Ig lambda-3 chain C region (Iglc3) in Mus musculus

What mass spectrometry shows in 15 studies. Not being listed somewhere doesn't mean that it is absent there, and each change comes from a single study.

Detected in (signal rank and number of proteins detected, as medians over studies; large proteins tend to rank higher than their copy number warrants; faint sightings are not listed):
blood plasma	#250 of 630 (10 studies, middle half 200 to 300)
blood serum	#310 of 840 (3 studies, 170 to 480)
visceral adipose tissue	#4400 of 8700 (1 study)
subcutaneous adipose tissue	#4500 of 8700 (1 study)
brown adipose tissue	#5200 of 7900 (1 study)

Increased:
lung of adult C57BL/6J mice | bleomycin (21 days) vs PBS, in wild type | 1.3× (n=3)

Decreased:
blood plasma of UM-HET3 mice | rapamycin vs control | 1.6× (n=26)